Calcyclin-binding protein (CACYBP), Macaca fascicularis

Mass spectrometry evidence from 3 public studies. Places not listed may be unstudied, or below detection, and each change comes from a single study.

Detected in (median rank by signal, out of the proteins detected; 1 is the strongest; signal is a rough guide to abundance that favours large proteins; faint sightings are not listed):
- spinal cord  no. 400 of 5200 (1 study)
- cerebral cortex  no. 450 of 5300 (1 study)
- liver  no. 2200 of 4300 (1 study)

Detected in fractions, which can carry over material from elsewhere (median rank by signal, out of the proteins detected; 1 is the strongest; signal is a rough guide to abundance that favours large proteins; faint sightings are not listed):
- cerebral cortex, synaptosomes  no. 500 of 7900 (1 study)